Drosophila melanogaster Aldo_ket_red domain-containing protein (Dmel\CG12224)

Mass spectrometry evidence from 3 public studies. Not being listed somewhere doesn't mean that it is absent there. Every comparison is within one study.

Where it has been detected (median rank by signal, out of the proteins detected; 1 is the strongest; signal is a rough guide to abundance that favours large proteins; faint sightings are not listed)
- midgut: no. 1000 of 2400 (1 study)
- prepupa: no. 3400 of 6900 (1 study)

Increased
- POLγ exonuclease-deficient mtDNA mutator vs tamas wild-type control [fat body of third instar Drosophila melanogaster larvae]: 6.1-fold (n=4)

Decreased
- Lsp2 RNAi vs lacZ RNAi control [adult female Drosophila melanogaster at day 4]: quantified only in day 4 control (n=6)